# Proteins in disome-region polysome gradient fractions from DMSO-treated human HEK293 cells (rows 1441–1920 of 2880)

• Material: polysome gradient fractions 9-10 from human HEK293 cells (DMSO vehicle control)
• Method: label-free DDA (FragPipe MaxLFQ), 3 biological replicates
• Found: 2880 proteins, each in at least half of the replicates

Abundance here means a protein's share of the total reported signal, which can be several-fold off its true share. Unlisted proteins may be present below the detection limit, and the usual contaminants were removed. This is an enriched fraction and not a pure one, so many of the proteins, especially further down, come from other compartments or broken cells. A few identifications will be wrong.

• POLDIP3; 35 ppm, known location: nucleus and cytoplasm
• PRIM2; 35 ppm
• PPP6R3; 35 ppm, known location: cytoplasm and nucleus
• STBD1; 35 ppm, known location: preautophagosomal structure membrane and endoplasmic reticulum
• PEX3; 35 ppm, known location: peroxisome
• SF3A2; 35 ppm, known location: nucleus
• UMPS; 35 ppm
• SDC3; 35 ppm, known location: cell membrane
• GLB1; 35 ppm, known location: lysosome and cytoplasm
• INTS8; 35 ppm, known location: nucleus and chromosome
• CAND2; 35 ppm, known location: nucleus
• MYH9; 35 ppm, known location: cytoplasm and cytoskeleton
• OSBPL8; 35 ppm, known location: endoplasmic reticulum and nucleus
• CDC27; 35 ppm, known location: nucleus and cytoplasm
• EZH2; 35 ppm, known location: nucleus
• CPVL; 35 ppm
• IFT172; 35 ppm, known location: cell projection and cilium
• TAOK2; 35 ppm, known location: cytoplasmic vesicle membrane and cytoplasm
• CDKAL1; 35 ppm, known location: endoplasmic reticulum
• HEATR5B; 35 ppm, known location: cytoplasm and perinuclear region
• YIPF5; 35 ppm, known location: endoplasmic reticulum and Golgi
• MAIP1; 35 ppm, known location: mitochondrion
• SUMO1; 35 ppm, known location: nucleus and cytoplasm
• RAB14; 35 ppm, known location: recycling endosome and early endosome membrane
• MRPS14; 35 ppm, known location: mitochondrion
• PIGT; 35 ppm, known location: endoplasmic reticulum
• FABP5; 35 ppm, known location: cytoplasm and nucleus
• NT5DC2; 35 ppm, known location: cytoplasm
• TP53; 35 ppm, known location: cytoplasm and nucleus
• INTS3; 35 ppm, known location: nucleus and cytoplasm
• CUL7; 34 ppm, known location: cytoplasm and cytoskeleton
• ZNF800; 34 ppm, known location: nucleus
• XPO4; 34 ppm, known location: cytoplasm and nucleus
• CTPS2; 34 ppm
• FXR2; 34 ppm, known location: cytoplasm and cytoplasmic ribonucleoprotein granule
• NOB1; 34 ppm, known location: nucleus
• SLC3A2; 34 ppm, known location: apical cell membrane and cell membrane
• MGST1; 34 ppm, known location: endoplasmic reticulum and mitochondrion
• POLR2A; 34 ppm, known location: nucleus and cytoplasm
• SRPK1; 34 ppm, known location: cytoplasm and nucleus
• CHTF18; 34 ppm, known location: nucleus
• ARL6IP5; 34 ppm, known location: endoplasmic reticulum and cell membrane
• VPS26C; 34 ppm, known location: endosome
• OGFR; 34 ppm, known location: cytoplasm and nucleus
• CUX1; 34 ppm, known location: nucleus
• TBC1D15; 34 ppm, known location: cytoplasm
• SLC25A12; 33 ppm, known location: mitochondrion
• SECISBP2; 33 ppm, known location: nucleus and mitochondrion
• PDK1; 33 ppm, known location: mitochondrion
• RCC2; 33 ppm, known location: nucleus and nucleolus
• SRSF1; 33 ppm, known location: cytoplasm and nucleus
• CDC42BPA; 33 ppm, known location: cytoplasm and cell projection
• ENAH; 33 ppm, known location: cytoplasm and cytoskeleton
• UBAP2L; 33 ppm, known location: nucleus and chromosome
• CWC22; 33 ppm, known location: nucleus
• P4HA1; 33 ppm, known location: endoplasmic reticulum
• RO60; 33 ppm, known location: cytoplasm
• PRMT1; 33 ppm, known location: nucleus and nucleoplasm
• UTP23; 33 ppm, known location: nucleus and nucleolus
• SRM; 33 ppm
• CTSD; 32 ppm, known location: lysosome and melanosome
• FHOD1; 32 ppm, known location: cytoplasm and cytoskeleton
• CTSB; 32 ppm, known location: lysosome and melanosome
• FARSA; 32 ppm, known location: cytoplasm
• PHF6; 32 ppm, known location: nucleus and nucleolus
• BPTF; 32 ppm, known location: cytoplasm and nucleus
• HEATR3; 32 ppm
• AATF; 32 ppm, known location: nucleus and nucleolus
• SDHA; 32 ppm, known location: mitochondrion
• NUP160; 32 ppm, known location: nucleus and nuclear pore complex
• RAB5C; 32 ppm, known location: cell membrane and early endosome membrane
• PFKP; 32 ppm, known location: cytoplasm
• CUL3; 32 ppm, known location: nucleus and Golgi
• CEP290; 32 ppm, known location: cytoplasm and cytoskeleton
• POGZ; 32 ppm, known location: nucleus and chromosome
• RPLP0P6; 32 ppm
• BMS1; 32 ppm, known location: nucleus and nucleolus
• ARV1; 32 ppm, known location: endoplasmic reticulum
• FARP1; 32 ppm, known location: cell membrane and synapse
• METTL13; 32 ppm, known location: cytoplasm and nucleus
• PSMA3; 32 ppm, known location: cytoplasm and nucleus
• LLPH; 32 ppm, known location: nucleus and nucleolus
• FAM98A; 32 ppm
• ABT1; 32 ppm, known location: nucleus and nucleolus
• POLR1A; 32 ppm, known location: nucleus and nucleolus
• FUBP3; 32 ppm, known location: nucleus
• STAT1; 32 ppm, known location: cytoplasm and nucleus
• S100A9; 32 ppm, known location: secreted and cytoplasm
• TAF5L; 32 ppm, known location: nucleus
• ALG1; 31 ppm, known location: endoplasmic reticulum
• ARID2; 31 ppm, known location: nucleus
• RPF2; 31 ppm, known location: nucleus and nucleolus
• TMEM97; 31 ppm, known location: rough endoplasmic reticulum membrane and nucleus
• CYFIP2; 31 ppm, known location: cytoplasm and nucleus
• P4HA2; 31 ppm, known location: endoplasmic reticulum
• TMEM223; 31 ppm, known location: mitochondrion
• PON2; 31 ppm, known location: membrane
• TMT1A; 31 ppm, known location: lipid droplet and endoplasmic reticulum
• INTS14; 31 ppm, known location: nucleus
• SARM1; 31 ppm, known location: cytoplasm and cell projection
• ATAT1; 31 ppm, known location: cytoplasm and membrane
• NR2F2; 31 ppm, known location: nucleus
• DNAJC7; 31 ppm, known location: cytoplasm and nucleus
• ZMYND8; 31 ppm, known location: nucleus and chromosome
• TRIM27; 31 ppm, known location: nucleus and cytoplasm
• CSDE1; 31 ppm, known location: cytoplasm and stress granule
• PURB; 31 ppm, known location: nucleus
• PRPS1; 31 ppm
• IFT56; 31 ppm, known location: cell projection and cilium
• SRP54; 31 ppm, known location: nucleus and cytoplasm
• MOCS3; 30 ppm, known location: cytoplasm and cytosol
• SPG11; 30 ppm, known location: cytoplasm and cytosol
• THUMPD1; 30 ppm
• LMNB2; 30 ppm, known location: nucleus
• ATAD2B; 30 ppm, known location: nucleus
• ELMO2; 30 ppm, known location: cytoplasm and cytosol
• PLK1; 30 ppm, known location: nucleus and chromosome
• ESYT2; 30 ppm, known location: cell membrane and endoplasmic reticulum
• ALG2; 30 ppm, known location: endoplasmic reticulum
• NLRX1; 30 ppm, known location: mitochondrion
• PSMA2; 30 ppm, known location: cytoplasm and nucleus
• KIF22; 30 ppm, known location: nucleus and cytoplasm
• GPATCH8; 30 ppm
• SNX14; 30 ppm, known location: lysosome and late endosome membrane
• LMF2; 30 ppm, known location: endoplasmic reticulum
• DFFA; 30 ppm, known location: cytoplasm
• SRI; 30 ppm, known location: cytoplasm and sarcoplasmic reticulum membrane
• TUBGCP6; 30 ppm, known location: cytoplasm and cytoskeleton
• MRPL17; 30 ppm, known location: mitochondrion
• TMX2; 30 ppm, known location: endoplasmic reticulum and mitochondrion
• SCAMP3; 30 ppm, known location: membrane
• EDC4; 30 ppm, known location: cytoplasm and p-body
• TUT7; 30 ppm, known location: cytoplasm
• DAXX; 30 ppm, known location: cytoplasm and nucleus
• XPR1; 30 ppm, known location: cell membrane
• ZNF22; 30 ppm, known location: nucleus
• RUFY1; 30 ppm, known location: early endosome membrane
• MEN1; 30 ppm, known location: nucleus
• POLR2E; 29 ppm, known location: nucleus and nucleolus
• DIAPH2; 29 ppm, known location: cytoplasm and cytosol
• HCFC1; 29 ppm, known location: cytoplasm and nucleus
• SLC39A14; 29 ppm, known location: cell membrane and apical cell membrane
• ACTR6; 29 ppm, known location: cytoplasm and cytoskeleton
• MARK2; 29 ppm, known location: cell membrane and cytoplasm
• SCML2; 29 ppm, known location: nucleus
• ACAT1; 29 ppm, known location: mitochondrion
• CCT6B; 29 ppm, known location: cytoplasm
• POLR3B; 29 ppm, known location: nucleus and cytoplasm
• EIF5B; 29 ppm, known location: cytoplasm
• VAV2; 29 ppm
• SMU1; 29 ppm, known location: cytoplasm and nucleus
• ZNF689; 29 ppm, known location: nucleus
• SPG7; 29 ppm, known location: mitochondrion
• STIP1; 29 ppm, known location: cytoplasm and nucleus
• CSNK2A2; 29 ppm, known location: nucleus and cytoplasm
• CHAMP1; 29 ppm, known location: nucleus and chromosome
• ZNF768; 29 ppm, known location: nucleus and chromosome
• SND1; 29 ppm, known location: cytoplasm and nucleus
• SNX4; 29 ppm, known location: early endosome membrane
• DNAJC13; 29 ppm, known location: early endosome and early endosome membrane
• NIFK; 29 ppm, known location: nucleus and nucleolus
• CTNNA1; 29 ppm, known location: cytoplasm and cytoskeleton
• TRIP4; 29 ppm, known location: nucleus and cytoplasm
• SLC25A17; 29 ppm, known location: cytoplasm and peroxisome
• PDS5B; 29 ppm, known location: nucleus
• ACTR2; 29 ppm, known location: cytoplasm and cytoskeleton
• MRPL28; 29 ppm, known location: mitochondrion
• IQSEC1; 29 ppm, known location: cytoplasm and nucleus
• PDCD4; 29 ppm, known location: nucleus and cytoplasm
• EIF2B1; 29 ppm, known location: cytoplasm and cytosol
• LAP3; 29 ppm, known location: cytoplasm
• RHBDD2; 29 ppm, known location: Golgi
• HDHD5; 29 ppm
• IDH2; 28 ppm, known location: mitochondrion
• TNRC6A; 28 ppm, known location: cytoplasm and p-body
• ERGIC1; 28 ppm, known location: endoplasmic reticulum and Golgi
• FAM111B; 28 ppm
• TRAPPC5; 28 ppm, known location: Golgi and endoplasmic reticulum
• SRRT; 28 ppm, known location: nucleus and nucleoplasm
• AASS; 28 ppm, known location: mitochondrion
• HNRNPR; 28 ppm, known location: nucleus and microsome
• POLR2H; 28 ppm, known location: nucleus and nucleolus
• NOC3L; 28 ppm, known location: nucleus and nucleolus
• MAP7; 28 ppm, known location: cytoplasm and perinuclear region
• COLGALT1; 28 ppm, known location: endoplasmic reticulum
• ATP1B3; 28 ppm, known location: apical cell membrane and basolateral cell membrane
• ATAD2; 28 ppm, known location: nucleus
• ARHGAP8; 28 ppm
• AGTPBP1; 28 ppm, known location: cytoplasm and cytosol
• PLOD3; 28 ppm, known location: rough endoplasmic reticulum and endoplasmic reticulum
• ATIC; 28 ppm, known location: cytoplasm and cytosol
• EED; 28 ppm, known location: nucleus and chromosome
• POLR1B; 28 ppm, known location: nucleus and nucleolus
• CUL1; 28 ppm
• CHD2; 28 ppm, known location: nucleus
• SMG6; 28 ppm, known location: nucleus and nucleolus
• ABCF1; 28 ppm, known location: cytoplasm and nucleus
• TCAF1; 28 ppm, known location: cell membrane
• ZNF687; 28 ppm, known location: cytoplasm and nucleus
• ARID1B; 28 ppm, known location: nucleus
• LRP1; 28 ppm, known location: cell membrane and membrane
• ANKRD17; 28 ppm, known location: cytoplasm and nucleus
• PPIL1; 27 ppm, known location: nucleus
• DSTN; 27 ppm
• TMT1B; 27 ppm, known location: endoplasmic reticulum and lipid droplet
• DYNC1I2; 27 ppm, known location: cytoplasm and cytoskeleton
• LMAN1; 27 ppm, known location: endoplasmic reticulum and Golgi
• MON2; 27 ppm, known location: early endosome membrane
• SHMT2; 27 ppm, known location: mitochondrion and cytoplasm
• ARHGEF1; 27 ppm, known location: cytoplasm and membrane
• SACM1L; 27 ppm, known location: endoplasmic reticulum and Golgi
• MFAP1; 27 ppm, known location: nucleus
• PFAS; 27 ppm, known location: cytoplasm
• GOT2; 27 ppm, known location: mitochondrion and cell membrane
• CBX3; 27 ppm, known location: nucleus
• FUBP1; 27 ppm, known location: nucleus
• RNF2; 27 ppm, known location: nucleus and cytoplasm
• PPIH; 27 ppm, known location: nucleus and cytoplasm
• ATXN2L; 27 ppm, known location: membrane and cytoplasm
• KIF7; 27 ppm, known location: cell projection and cilium
• CHP1; 27 ppm, known location: nucleus and cytoplasm
• ARMC6; 27 ppm
• SPRYD3; 27 ppm
• ZPR1; 27 ppm, known location: nucleus and nucleolus
• HEATR6; 26 ppm
• HIRA; 26 ppm, known location: nucleus and pml body
• OAT; 26 ppm, known location: mitochondrion
• AHCTF1; 26 ppm, known location: cytoplasm and nucleus
• DPY19L1; 26 ppm, known location: endoplasmic reticulum
• PSMB7; 26 ppm, known location: cytoplasm and nucleus
• ST7; 26 ppm, known location: membrane
• EARS2; 26 ppm, known location: mitochondrion
• SEC31A; 26 ppm, known location: cytoplasm and cytoplasmic vesicle
• GARS1; 26 ppm, known location: cytoplasm and cell projection
• ZNF770; 26 ppm, known location: nucleus
• ECSIT; 26 ppm, known location: cytoplasm and nucleus
• PPP2R5C; 26 ppm, known location: nucleus and chromosome
• DYNLL1; 26 ppm, known location: cytoplasm and cytoskeleton
• EMC1; 26 ppm, known location: endoplasmic reticulum
• CDIPT; 26 ppm, known location: endoplasmic reticulum and cell membrane
• KNOP1; 26 ppm, known location: nucleus and nucleolus
• HYCC1; 26 ppm, known location: cytoplasm and cytosol
• EMD; 26 ppm, known location: nucleus
• MCAT; 26 ppm, known location: mitochondrion
• PBRM1; 26 ppm, known location: nucleus
• MYO19; 26 ppm, known location: mitochondrion and cytoplasm
• TASOR; 26 ppm, known location: nucleus and chromosome
• MSH3; 26 ppm
• MYO10; 26 ppm, known location: cytoplasm and cytosol
• COPS3; 26 ppm, known location: cytoplasm and nucleus
• NDUFA7; 26 ppm, known location: mitochondrion
• PRRC2B; 26 ppm
• SUZ12; 26 ppm, known location: nucleus
• ANAPC5; 26 ppm, known location: nucleus and cytoplasm
• OTUD4; 26 ppm, known location: cytoplasm and nucleus
• SLC25A19; 26 ppm, known location: mitochondrion
• CEP95; 26 ppm, known location: cytoplasm and cytoskeleton
• NPEPPS; 25 ppm, known location: cytoplasm and cytosol
• RAB11B; 25 ppm, known location: recycling endosome membrane and cytoplasmic vesicle
• TRMT44; 25 ppm, known location: cytoplasm
• CPSF2; 25 ppm, known location: nucleus
• GPAT4; 25 ppm, known location: endoplasmic reticulum
• DHX40; 25 ppm
• CDK11B; 25 ppm, known location: cytoplasm and nucleus
• TSFM; 25 ppm, known location: mitochondrion
• DNAJC14; 25 ppm, known location: endoplasmic reticulum
• UCK2; 25 ppm
• RAB3GAP1; 25 ppm, known location: cytoplasm and endoplasmic reticulum
• MYEF2; 25 ppm, known location: nucleus
• LMNA; 25 ppm, known location: nucleus and nucleoplasm
• TMED10; 25 ppm, known location: endoplasmic reticulum and Golgi
• IPO9; 25 ppm, known location: cytoplasm and nucleus
• FKBP3; 25 ppm, known location: nucleus
• ABCE1; 25 ppm, known location: cytoplasm and mitochondrion
• IFRD2; 25 ppm
• ZMYM3; 25 ppm, known location: nucleus
• DNM1L; 25 ppm, known location: cytoplasm and cytosol
• L1RE1; 25 ppm, known location: nucleus and nucleolus
• PRPF38A; 25 ppm, known location: nucleus
• ACOT7; 25 ppm, known location: cytoplasm and cytosol
• RHBDD1; 25 ppm, known location: endoplasmic reticulum and mitochondrion
• HOXD13; 25 ppm, known location: nucleus
• PSMB3; 25 ppm, known location: cytoplasm and nucleus
• DHRS2; 25 ppm, known location: mitochondrion and nucleus
• NSUN6; 25 ppm, known location: cytoplasm
• SEPTIN11; 25 ppm, known location: cytoplasm and cytoskeleton
• VPS4A; 24 ppm, known location: late endosome membrane and midbody
• DIPK1B; 24 ppm, known location: endoplasmic reticulum
• EIF2B2; 24 ppm, known location: cytoplasm and cytosol
• PDK3; 24 ppm, known location: mitochondrion
• SAFB; 24 ppm, known location: nucleus
• GDI2; 24 ppm, known location: cytoplasm and membrane
• CENPE; 24 ppm, known location: chromosome and centromere
• POLR3E; 24 ppm, known location: nucleus
• LRRC47; 24 ppm
• IDH3A; 24 ppm, known location: mitochondrion
• NAE1; 24 ppm, known location: cell membrane
• ENDOD1; 24 ppm, known location: secreted
• DIPK2A; 24 ppm, known location: cytoplasmic vesicle and copi-coated vesicle
• CKAP4; 24 ppm, known location: endoplasmic reticulum and cell membrane
• PSMA1; 24 ppm, known location: cytoplasm and nucleus
• KDM3B; 24 ppm, known location: nucleus
• ORMDL3; 24 ppm, known location: endoplasmic reticulum
• PTPMT1; 24 ppm, known location: mitochondrion
• NEFL; 24 ppm, known location: cell projection and axon
• COPS8; 24 ppm, known location: cytoplasm and nucleus
• HIBADH; 24 ppm, known location: mitochondrion
• PDE4DIP; 24 ppm, known location: Golgi and cytoplasm
• MAP4K4; 24 ppm, known location: cytoplasm
• GULP1; 24 ppm, known location: cytoplasm
• MSH2; 24 ppm, known location: nucleus and chromosome
• FTSJ1; 24 ppm, known location: cytoplasm and nucleus
• PRDX6; 24 ppm, known location: cytoplasm and lysosome
• COIL; 24 ppm, known location: nucleus and cajal body
• TWNK; 24 ppm, known location: mitochondrion
• FBXO45; 24 ppm, known location: secreted and postsynaptic cell membrane
• GTF2H3; 24 ppm, known location: nucleus
• PRKAA2; 24 ppm, known location: cytoplasm and nucleus
• ECT2; 24 ppm, known location: nucleus and cytoplasm
• FANCD2; 24 ppm, known location: nucleus
• VMP1; 24 ppm, known location: endoplasmic reticulum and cell membrane
• AGO1; 24 ppm, known location: cytoplasm and p-body
• CLIC1; 24 ppm, known location: nucleus and cytoplasm
• EIF2B5; 24 ppm, known location: cytoplasm and cytosol
• STK3; 24 ppm, known location: cytoplasm and nucleus
• MRPS6; 23 ppm, known location: mitochondrion
• EDRF1; 23 ppm, known location: nucleus
• ASNS; 23 ppm
• DEGS1; 23 ppm, known location: mitochondrion and endoplasmic reticulum
• PKN2; 23 ppm, known location: cytoplasm and nucleus
• ZCCHC10; 23 ppm
• ADH5; 23 ppm, known location: cytoplasm
• SMG5; 23 ppm, known location: cytoplasm and nucleus
• POLR3H; 23 ppm, known location: nucleus
• DEK; 23 ppm, known location: nucleus
• NFXL1; 23 ppm, known location: membrane
• ESCO2; 23 ppm, known location: nucleus and chromosome
• RETSAT; 23 ppm, known location: endoplasmic reticulum
• RPS19BP1; 23 ppm, known location: nucleus and nucleolus
• SENP5; 23 ppm, known location: nucleus and nucleolus
• PGRMC1; 23 ppm, known location: microsome membrane and smooth endoplasmic reticulum membrane
• BCAS2; 23 ppm, known location: nucleus and nucleolus
• DYNLRB1; 23 ppm, known location: cytoplasm and cytoskeleton
• MID1; 23 ppm, known location: cytoplasm and cytoskeleton
• ALDH5A1; 23 ppm, known location: mitochondrion
• VWA8; 22 ppm, known location: mitochondrion and peroxisome
• GPX8; 22 ppm, known location: membrane
• LAMC1; 22 ppm, known location: secreted and extracellular space
• MYO9A; 22 ppm, known location: membrane and cytoplasm
• FANCA; 22 ppm, known location: nucleus and cytoplasm
• TUBA1A; 22 ppm, known location: cytoplasm and cytoskeleton
• PHC2; 22 ppm, known location: nucleus
• FLNC; 22 ppm, known location: cytoplasm and membrane
• TPR; 22 ppm, known location: nucleus and nuclear pore complex
• RAB6A; 22 ppm, known location: Golgi and cytoplasmic vesicle
• EWSR1; 22 ppm, known location: nucleus and cytoplasm
• SNX1; 22 ppm, known location: endosome membrane and Golgi
• AMOT; 22 ppm, known location: cell junction and tight junction
• SUPT20H; 22 ppm, known location: nucleus
• NDUFA5; 22 ppm, known location: mitochondrion
• ATP6V0A2; 22 ppm, known location: cell membrane and endosome membrane
• MYH10; 22 ppm, known location: cell projection and lamellipodium
• ZNF354A; 22 ppm, known location: nucleus
• ZFYVE26; 22 ppm, known location: cytoplasm and cytoskeleton
• HNRNPH3; 22 ppm, known location: nucleus
• PPIB; 22 ppm, known location: virion and endoplasmic reticulum
• CCDC77; 22 ppm
• DUSP9; 22 ppm, known location: cytoplasm
• YWHAB; 22 ppm, known location: cytoplasm and melanosome
• OGT; 22 ppm, known location: nucleus and cytoplasm
• IGF2R; 22 ppm, known location: Golgi and endosome membrane
• TAMM41; 22 ppm, known location: mitochondrion
• LETM1; 22 ppm, known location: mitochondrion
• MRPL55; 22 ppm, known location: mitochondrion
• RAD17; 22 ppm, known location: nucleus and chromosome
• RAB1A; 22 ppm, known location: Golgi and endoplasmic reticulum
• DYNC1LI2; 22 ppm, known location: cytoplasm and cytoskeleton
• TTC13; 22 ppm
• AP3S2; 22 ppm, known location: Golgi and cytoplasmic vesicle membrane
• SPNS1; 21 ppm, known location: lysosome and mitochondrion
• RRP8; 21 ppm, known location: nucleus and nucleolus
• MPC2; 21 ppm, known location: mitochondrion
• PAF1; 21 ppm, known location: nucleus
• NNT; 21 ppm, known location: mitochondrion
• SHC1; 21 ppm, known location: cytoplasm and cell junction
• C15orf61; 21 ppm, known location: secreted
• SCFD2; 21 ppm
• LIMS1; 21 ppm, known location: cell junction and focal adhesion
• DCAF7; 21 ppm, known location: cytoplasm and nucleus
• DHX57; 21 ppm
• RTTN; 21 ppm, known location: cytoplasm and cytoskeleton
• RBMX2; 21 ppm, known location: nucleus
• AKAP17A; 21 ppm, known location: nucleus
• GALNT1; 21 ppm, known location: Golgi and secreted
• INTS12; 21 ppm, known location: nucleus
• GFPT1; 21 ppm
• KIFBP; 21 ppm, known location: cytoplasm and cytoskeleton
• DARS2; 21 ppm, known location: mitochondrion
• CSTF2; 21 ppm, known location: nucleus
• KCMF1; 21 ppm, known location: cytoplasm and late endosome
• ZNF100; 21 ppm, known location: nucleus
• BCR; 21 ppm, known location: postsynaptic density and cell projection
• CAMK2G; 21 ppm, known location: sarcoplasmic reticulum membrane
• ERCC6; 21 ppm, known location: nucleus and chromosome
• BIRC6; 21 ppm, known location: Golgi and endosome
• SRSF2; 21 ppm, known location: nucleus and nucleoplasm
• FAM83H; 21 ppm, known location: cytoplasm and cytoskeleton
• NSD1; 21 ppm, known location: nucleus and chromosome
• TFG; 21 ppm, known location: endoplasmic reticulum
• HSPBP1; 21 ppm
• HUS1; 21 ppm, known location: nucleus and cytoplasm
• ALDH3A2; 21 ppm, known location: microsome membrane and endoplasmic reticulum
• KHDRBS1; 21 ppm, known location: nucleus and cytoplasm
• GOLPH3; 21 ppm, known location: Golgi and mitochondrion
• RECQL4; 21 ppm, known location: cytoplasm and nucleus
• NUP54; 21 ppm, known location: nucleus and nuclear pore complex
• RPAP1; 21 ppm, known location: nucleus
• IFT140; 21 ppm, known location: cytoplasm and cytoskeleton
• STAMBP; 21 ppm, known location: nucleus and membrane
• MLF2; 21 ppm, known location: cytoplasm and nucleus
• PNISR; 21 ppm, known location: nucleus
• PRPF3; 20 ppm, known location: nucleus
• IRF2BP1; 20 ppm, known location: nucleus
• PRDM2; 20 ppm, known location: nucleus
• SCAPER; 20 ppm, known location: endoplasmic reticulum and nucleus
• DRG1; 20 ppm, known location: nucleus and cytoplasm
• MAT2A; 20 ppm
• SNX5; 20 ppm, known location: endosome and early endosome
• MSI1; 20 ppm, known location: cytoplasm and nucleus
• MCMBP; 20 ppm, known location: nucleus
• SDC2; 20 ppm, known location: membrane
• STARD3; 20 ppm, known location: late endosome membrane
• CDK5RAP1; 20 ppm, known location: mitochondrion
• PIK3R1; 20 ppm
• DLGAP5; 20 ppm, known location: nucleus and cytoplasm
• MYO5B; 20 ppm, known location: cytoplasm
• MT-ND5; 20 ppm, known location: mitochondrion
• HECTD3; 20 ppm, known location: cytoplasm and perinuclear region
• CYC1; 20 ppm, known location: mitochondrion
• PWWP3A; 20 ppm, known location: nucleus
• GLO1; 20 ppm
• CUL4B; 20 ppm, known location: cytoplasm and nucleus
• MAP2K2; 20 ppm, known location: cytoplasm and membrane
• STK39; 20 ppm, known location: cytoplasm and nucleus
• HK2; 20 ppm, known location: mitochondrion and cytoplasm
• COPS2; 20 ppm, known location: cytoplasm and nucleus
• MRPS24; 20 ppm, known location: mitochondrion
• MAP2K1; 20 ppm, known location: cytoplasm and cytoskeleton
• RCL1; 20 ppm, known location: nucleus and nucleolus
• PAXBP1; 20 ppm, known location: nucleus
• VAT1; 20 ppm, known location: cytoplasm and mitochondrion
• SART3; 20 ppm, known location: nucleus and nucleoplasm
• KIF14; 20 ppm, known location: nucleus and cytoplasm
• EIF2B3; 19 ppm, known location: cytoplasm and cytosol
• WDHD1; 19 ppm, known location: nucleus and nucleoplasm
• KRI1; 19 ppm
• TRMT2A; 19 ppm, known location: cytoplasm and cytosol
• CUL4A; 19 ppm
• UTP6; 19 ppm, known location: nucleus and nucleolus
• GNB2; 19 ppm, known location: cytoplasm and perinuclear region
• AKT1; 19 ppm, known location: cytoplasm and nucleus
• CTBP1; 19 ppm, known location: cytoplasm and nucleus
• CIRBP; 19 ppm, known location: nucleus and nucleoplasm
• HMOX1; 19 ppm, known location: endoplasmic reticulum
• FAM120C; 19 ppm
• SFXN5; 19 ppm, known location: mitochondrion
• NET1; 19 ppm, known location: cytoplasm and nucleus
• ZMYM1; 19 ppm, known location: nucleus
• CDC20; 19 ppm, known location: cytoplasm and cytoskeleton
• LRRC41; 19 ppm
• ASPM; 19 ppm, known location: cytoplasm and cytoskeleton
• KIF5B; 19 ppm, known location: cytoplasm and cytoskeleton
• NSUN4; 19 ppm, known location: mitochondrion
• GTF2H1; 19 ppm, known location: nucleus
• SAV1; 19 ppm, known location: nucleus and cytoplasm
• HSD17B4; 19 ppm, known location: peroxisome
• CDC42EP1; 19 ppm, known location: endomembrane system and cytoplasm
• ABHD16A; 19 ppm, known location: membrane
• TARS2; 19 ppm, known location: mitochondrion
• GNAI3; 19 ppm, known location: cytoplasm and cell membrane